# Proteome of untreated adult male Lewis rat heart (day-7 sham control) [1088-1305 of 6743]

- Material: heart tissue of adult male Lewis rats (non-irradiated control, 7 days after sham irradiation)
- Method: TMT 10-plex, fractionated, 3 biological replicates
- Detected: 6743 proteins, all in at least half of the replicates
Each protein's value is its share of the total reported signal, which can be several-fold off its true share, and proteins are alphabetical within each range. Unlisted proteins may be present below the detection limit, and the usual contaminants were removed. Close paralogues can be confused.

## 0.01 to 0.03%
- Aars1 Alanine--tRNA ligase, cytoplasmic
- Abcc9 ATP-binding cassette sub-family C member 9
- Abce1 ATP-binding cassette subfamily E member 1
- Abhd16a Phosphatidylserine lipase ABHD16A
- Acy1a Aminoacylase-1A
- Add1 Adducin 1 (Alpha), isoform CRA_b
- Afg1l AFG1-like ATPase
- Ago2 Protein argonaute-2
- Aimp1 Aminoacyl tRNA synthetase complex-interacting multifunctional protein 1
- Ak4 Adenylate kinase 4, mitochondrial
- Aldh3a2 Aldehyde dehydrogenase
- Ankrd1 Ankyrin repeat domain-containing protein 1
- Arf3 ADP-ribosylation factor 3
- Arhgef7 Rho guanine nucleotide exchange factor 7
- Arl6ip5 PRA1 family protein
- Armt1 Damage-control phosphatase ARMT1
- Arpc1a Actin-related protein 2/3 complex subunit 1A
- Asah1 Acid ceramidase
- Aspn Asporin
- Atxn10 Ataxin-10
- Atxn2 Ataxin 2
- Bag2 Bag2 protein
- Bclaf1 BCL2-associated transcription factor 1, isoform CRA_a
- C7 Complement C7
- Cap1 Adenylyl cyclase-associated protein 1
- Cavin3 Caveolae-associated protein 3
- Ccar2 Cell cycle and apoptosis regulator 2
- Cd47 Leukocyte surface antigen CD47
- Cdc42 Cell division control protein 42 homolog
- Cdc42bpb Serine/threonine-protein kinase MRCK beta
- CEFIP Cardiac-enriched FHL2-interacting protein
- Ces1d Carboxylesterase 1D
- Chd4 Chromodomain helicase DNA-binding protein 4
- Cisd2 CDGSH iron sulfur domain 2
- Clasp2 CLIP-associating protein 2
- Clic4 Chloride intracellular channel protein
- Clint1 Clathrin interactor 1
- Clpp ATP-dependent Clp protease proteolytic subunit
- Cobll1 Cordon-bleu WH2 repeat protein-like 1
- Col5a1 Collagen alpha-1(V) chain
- Coq10a Coenzyme Q10A
- Cox15 COX15 cytochrome c oxidase assembly homolog
- Cox7b Cytochrome c oxidase subunit 7B, mitochondrial
- Cpne3 Copine 3
- Csde1 Cold shock domain-containing protein E1
- Cspg4 Chondroitin sulfate proteoglycan 4
- Ctbp1 C-terminal binding protein 1
- Cul2 Cullin 2
- Dap3 Death associated protein 3
- Ddx17 DEAD (Asp-Glu-Ala-Asp) box polypeptide 17, isoform CRA_a
- Dock7 Dedicator of cytokinesis 7
- Dock9 Dedicator of cytokinesis protein 9
- Dpt Dermatopontin
- Dync1li2 Cytoplasmic dynein 1 light intermediate chain 2
- Echdc2 Enoyl CoA hydratase domain-containing 2
- Eftud2 Elongation factor Tu GTP-binding domain-containing 2
- Eif3e Eukaryotic translation initiation factor 3 subunit E
- Eif3h Eukaryotic translation initiation factor 3 subunit H
- Eml2 Echinoderm microtubule-associated protein-like 2
- Endog Endonuclease G
- Ephx1 Epoxide hydrolase 1
- Etf1 Eukaryotic peptide chain release factor subunit 1
- F1LUD3 Uncharacterized protein
- F1M265 Uncharacterized protein
- Farsa Phenylalanine--tRNA ligase alpha subunit
- Fbln5 Fibulin-5
- Fbxo40 F-box protein 40
- Fkbp8 Peptidyl-prolyl cis-trans isomerase FKBP8
- Fsd2 Fibronectin type III and SPRY domain-containing 2
- Fundc2 FUN14 domain-containing 2
- Ganab Alpha glucosidase 2 alpha neutral subunit (Predicted)
- Gart Trifunctional purine biosynthetic protein adenosine-3
- Gbe1 Gbe1 protein
- Ghitm Growth hormone-inducible transmembrane protein
- Glo1 Lactoylglutathione lyase
- Gphn Gephyrin
- Gpx4 Glutathione peroxidase
- Gsta4 Glutathione S-transferase alpha 4
- Gsto1 Glutathione S-transferase omega-1
- Gyg1 Glycogenin-1
- Hars Dead end homolog 1 (Zebrafish)
- Hars2 Histidyl-tRNA synthetase 2, mitochondrial
- Hcfc1 Host cell factor 1
- Hist1h1c Histone cluster 1 H1 family member c
- Hnrnph1 Heterogeneous nuclear ribonucleoprotein H
- Hrg Histidine-rich glycoprotein
- Hspb2 Heat shock protein beta-2
- Htra2 HtrA serine peptidase 2
- Ide Insulin-degrading enzyme
- Ilf3 Interleukin enhancer-binding factor 3
- Impdh2 Inosine-5'-monophosphate dehydrogenase
- Inpp5a Inositol polyphosphate-5-phosphatase A
- Inppl1 Phosphatidylinositol 3,4,5-trisphosphate 5-phosphatase 2
- Itih1 Inter-alpha trypsin inhibitor, heavy chain 1
- Itih3 Inter-alpha-trypsin inhibitor heavy chain H3
- Itsn1 Intersectin-1
- Kng1 Kininogen-1
- Lactb Lactamase, beta
- Larp1 La ribonucleoprotein domain family, member 1
- Lbr Lamin-B receptor
- Lman2 Lectin, mannose-binding 2
- LOC100362366 40S ribosomal protein S17-like
- LOC108348078 ATP-dependent zinc metalloprotease YME1L1
- LOC367586 LOC367586 protein
- Lrba LPS-responsive beige-like anchor protein
- Lta4h Leukotriene A-4 hydrolase
- Mapk1 Mitogen-activated protein kinase 1
- Mapk3 Mitogen-activated protein kinase 3
- Mapkapk2 Mitogen-activated protein kinase-activated protein kinase-2
- Mcu Mitochondrial calcium uniporter
- Me1 Malic enzyme
- Mia2 Melanoma inhibitory activity 2
- Mical3 Microtubule-associated monooxygenase, calponin and LIM domain-containing 3
- Mpp7 MAGUK p55 subfamily member 7
- Mrpl1 Mitochondrial ribosomal protein L1 (Predicted)
- Mrpl3 39S ribosomal protein L3, mitochondrial
- Mrpl37 Large ribosomal subunit protein mL37
- Mrpl45 Mitochondrial ribosomal protein L45
- Mrps31 Small ribosomal subunit protein mS31
- Mtfp1 Mitochondrial fission process 1
- Mtif2 Mitochondrial translational initiation factor 2
- Mybbp1a Myb-binding protein 1A
- Myo6 Myosin VI
- Myof Myoferlin
- Napa Alpha-soluble NSF attachment protein
- Nars Asparaginyl-tRNA synthetase
- Ndufb1 NADH dehydrogenase [ubiquinone] 1 beta subcomplex subunit 1
- Ndufb2 NADH dehydrogenase (Ubiquinone) 1 beta subcomplex, 2 (Predicted), isoform CRA_b
- Nln Neurolysin, mitochondrial
- Nmnat3 Nicotinamide-nucleotide adenylyltransferase
- Nucb1 Nucleobindin-1
- Nudc Nuclear migration protein nudC
- Ogt O-linked N-acetylglucosamine (GlcNAc) transferase (UDP-N-acetylglucosamine:polypeptide-N-acetylglucosaminyl transferase), isoform CRA_a
- Oplah 5-oxoprolinase
- Oxa1l OXA1L, mitochondrial inner membrane protein
- Oxsm 3-oxoacyl-[acyl-carrier-protein] synthase, mitochondrial
- Paics Bifunctional phosphoribosylaminoimidazole carboxylase/phosphoribosylaminoimidazole succinocarboxamide synthetase
- Palm Paralemmin-1
- Parl Presenilins-associated rhomboid-like protein, mitochondrial
- Parva Alpha-parvin
- Parvb Parvin, beta
- Pcyt2 Ethanolamine-phosphate cytidylyltransferase
- Pdf Peptide deformylase
- Pdlim3 PDZ and LIM domain 3, isoform CRA_a
- Pdp1 [Pyruvate dehydrogenase [acetyl-transferring]]-phosphatase 1, mitochondrial
- Pecr Peroxisomal trans-2-enoyl-CoA reductase
- Perm1 PPARGC1 and ESRR-induced regulator, muscle 1
- Pfkl ATP-dependent 6-phosphofructokinase, liver type
- Pfkp ATP-dependent 6-phosphofructokinase
- Pi4k2a Phosphatidylinositol 4-kinase type 2-alpha
- Pmm2 Phosphomannomutase
- Pnpo Pyridoxine-5'-phosphate oxidase
- Poldip2 DNA polymerase delta-interacting protein 2
- Ppa1 Pyrophosphatase (inorganic) 1
- Ppm1a Protein phosphatase 1A
- Ppp1r12c Protein phosphatase 1, regulatory subunit 12C
- Ppp5c Serine/threonine-protein phosphatase 5
- Prep Prolyl endopeptidase
- Prob1 Proline rich basic protein 1
- Psap Prosaposin
- Psip1 PC4 and SFRS1 interacting protein 1
- Psmb5 Proteasome subunit beta type
- Psmb7 Proteasome subunit beta type-7
- Psmc6 Proteasome 26S subunit, ATPase 6
- Psmd12 Proteasome (Prosome, macropain) 26S subunit, non-ATPase, 12
- Psmd4 Antisecretory factor
- Ptcd3 Pentatricopeptide repeat domain 3
- Pxdn Peroxidasin
- Ran GTP-binding nuclear protein Ran
- Rnh1 Ribonuclease inhibitor
- Rnpep Aminopeptidase B
- Rpl3 Large ribosomal subunit protein uL3
- Rpl32 Large ribosomal subunit protein eL32
- Rps7 40S ribosomal protein S7
- Rsu1 Ras suppressor protein 1
- Rtn3 Reticulon-3
- S100a6 Protein S100-A6
- Sars2 Seryl-tRNA synthetase 2 (Predicted)
- Scn5a Sodium channel protein type 5 subunit alpha
- Sco1 SCO1 cytochrome c oxidase assembly protein
- Sec24c SEC24 homolog C, COPII coat complex component
- Septin11 Septin-11
- Septin2 Septin-2
- Serpinb6a Serine (Or cysteine) peptidase inhibitor, clade B, member 6a
- Sf3a1 Splicing factor 3a, subunit 1
- Slc27a1 Long-chain fatty acid transport protein 1
- Slc30a9
- Snrpa Small nuclear ribonucleoprotein polypeptide A
- Snx2 Sorting nexin 2
- Snx5 Sorting nexin-5
- Sorbs1 Sorbin and SH3 domain-containing protein 1
- Sorbs3 Sorbin and SH3 domain containing 3, isoform CRA_b
- Sord Sorbitol dehydrogenase
- Sphkap A-kinase anchor protein SPHKAP
- Srp68 Signal recognition particle subunit SRP68
- Stat1 Signal transducer and activator of transcription
- Stat3 Signal transducer and activator of transcription 3
- Stat5a Signal transducer and activator of transcription
- Stt3a STT3A, catalytic subunit of the oligosaccharyltransferase complex
- Stt3b RCG25591, isoform CRA_a
- Stxbp3 Syntaxin binding protein 3, isoform CRA_a
- Tardbp RCG31562, isoform CRA_c
- Tbrg4 FAST kinase domain-containing protein 4
- Tcap Telethonin
- Timm10 Mitochondrial import inner membrane translocase subunit Tim10
- Tmed10 Transmembrane emp24 domain-containing protein 10
- Tmlhe Trimethyllysine dioxygenase, mitochondrial
- Tor1aip1 Torsin-1A-interacting protein 1
- Trim55 Tripartite motif-containing protein 55
- Trip11 Thyroid hormone receptor interactor 11
- Ttc37 Tetratricopeptide repeat domain 37
- Txn Thioredoxin
- Usp47 Ubiquitin-specific peptidase 47
- Vcan Versican core protein
- Vps29 Vacuolar protein sorting-associated protein 29
- Wars1 Tryptophan--tRNA ligase, cytoplasmic
- Xpnpep1 X-prolyl aminopeptidase (Aminopeptidase P) 1, soluble, isoform CRA_a
- Xpo7 Exportin 7